GULLO5, L-gulonolactone oxidase 5 in Arabidopsis thaliana [O81030]

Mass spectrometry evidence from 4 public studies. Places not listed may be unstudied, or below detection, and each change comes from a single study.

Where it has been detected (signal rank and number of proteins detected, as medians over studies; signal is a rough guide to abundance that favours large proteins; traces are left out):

• root; #3800 of 6600 (3 studies, 1400 to 4400)

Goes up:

• seeds of Arabidopsis thaliana accession Cvi-0 vs seeds of Arabidopsis thaliana accession Col-0 | Cvi-0 vs Col-0, freshly harvested seeds, monosomal fraction | quantified only in Cvi FH mono (n=3)
• seeds of Arabidopsis thaliana accession Cvi-0 vs seeds of Arabidopsis thaliana accession Col-0 | Cvi-0 vs Col-0, imbibed seeds, monosomal fraction | 4.4x (n=3)
• seeds of Arabidopsis thaliana accession Cvi-0 vs seeds of Arabidopsis thaliana accession Col-0 | Cvi-0 vs Col-0, imbibed seeds, polysomal fraction | 2.5x (n=3)